## PLEOSDRAFT_1113794 – GPI anchored protein in Pleurotus ostreatus

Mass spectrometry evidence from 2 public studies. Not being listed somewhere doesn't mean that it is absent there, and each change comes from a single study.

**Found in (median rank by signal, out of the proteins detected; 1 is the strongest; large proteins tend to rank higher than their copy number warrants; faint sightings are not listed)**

  cultured cells [rank 1700 of 3500 (2 studies, 1400 to 2100)]

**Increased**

  xylose only vs glucose only as carbon source — Pleurotus ostreatus mycelium grown in submerged culture — 1.6× (n=2)
  70% glucose/30% xylose vs glucose only as carbon source — Pleurotus ostreatus mycelium grown in submerged culture — 2.3× (n=2)
  30% glucose/70% xylose vs glucose only as carbon source — Pleurotus ostreatus mycelium grown in submerged culture — 5.2× (n=2)